Sphingolipids in liver of Ldlr-/- mice fed a cis-unsaturated high-fat diet

Male and female mice lacking the LDL receptor, an atherosclerosis-prone model, were fed a 60% fat diet for 16 weeks. The fat was lard plus olive oil, rich in cis monounsaturated fatty acids. Their livers were freeze-clamped after a short fast, and sphingolipids were measured by targeted LC-MS/MS. The panel covered sphingomyelins, ceramides, dihydroceramides, 1-deoxydihydroceramides, hexosylceramides and lactosylceramides.

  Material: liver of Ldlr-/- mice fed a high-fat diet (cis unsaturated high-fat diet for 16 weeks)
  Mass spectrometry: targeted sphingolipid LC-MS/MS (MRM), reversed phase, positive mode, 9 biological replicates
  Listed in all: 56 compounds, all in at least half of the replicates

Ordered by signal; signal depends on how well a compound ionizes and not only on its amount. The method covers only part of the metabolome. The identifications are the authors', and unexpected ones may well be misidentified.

SM 42:2;O2; SM 40:1;O2; SM 34:1;O2; SM 42:1;O2; SM 40:2;O2; SM 42:3;O2; SM 38:1;O2; SM 34:2;O2; SM 40:0;O2; SM 32:1;O2.
Cer 18:1;O2/24:1; SM 34:0;O2; SM 36:1;O2; Cer 18:1;O2/22:0; SM 42:0;O2; Cer 18:1;O2/24:0; SM 36:2;O2; HexCer 18:1;O2/16:0; SM 38:0;O2; Cer 18:1;O2/23:0.
Cer 18:1;O2/16:0; Cer 18:0;O/24:1; SM 36:3;O2; HexCer 18:1;O2/22:0; Cer 18:0;O/22:0; HexCer 18:1;O2/24:0; SM 38:2;O2; Cer 18:1;O2/22:1; Cer 18:0;O2/22:1; Cer 18:0;O/24:0.
Cer 18:0;O/23:0; SM 36:0;O2; Cer 18:0;O2/24:1; HexCer 18:1;O2/24:1; Cer 18:0;O2/22:0; Cer 18:0;O2/20:0; LacCer 18:1;O2/16:0; SM 32:0;O2; HexCer 18:1;O2/23:0; Cer 18:0;O/20:0.
SM 32:2;O2; Cer 18:0;O2/24:0; Cer 18:0;O/22:1; Cer 18:0;O2/23:0; SM 36:4;O2; LacCer 18:1;O2/22:0; SM 34:3;O2; Cer 18:0;O2/20:1; Cer 18:0;O/18:0; LacCer 18:1;O2/24:0.
LacCer 18:1;O2/24:1; HexCer 18:1;O2/22:1; LacCer 18:1;O2/23:0; LacCer 18:1;O2/18:0; LacCer 18:2;O2/16:0; SM 32:3;O2.

Sphingomyelins fill the top of the list, and very-long-chain ceramides such as Cer 18:1;O2/24:1 and 22:0 are the strongest ceramide signals. The atypical 1-deoxydihydroceramides, shown as Cer 18:0;O, were also detected.